# TGGT1_226420 – peptidase family M3 protein, Toxoplasma gondii

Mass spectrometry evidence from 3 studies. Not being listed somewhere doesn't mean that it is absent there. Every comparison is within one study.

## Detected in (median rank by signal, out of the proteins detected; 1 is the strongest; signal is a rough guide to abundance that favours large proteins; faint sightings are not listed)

- tachyzoites — #1600 of 4800 (2 studies, 1500 to 1700)

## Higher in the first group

- 1% oxygen vs 21% oxygen, in parasites with wild-type TgPRO [Toxoplasma gondii tachyzoites (RH dKU80 background) complemented with TgPRO, grown in human fibroblasts and isolated]: 1.3-fold (n=3)
- 1% oxygen vs 21% oxygen, in parasites with RNA-binding-deficient TgPRO mutant [Toxoplasma gondii tachyzoites (RH dKU80 background) complemented with TgPRO, grown in human fibroblasts and isolated]: 1.4-fold (n=3)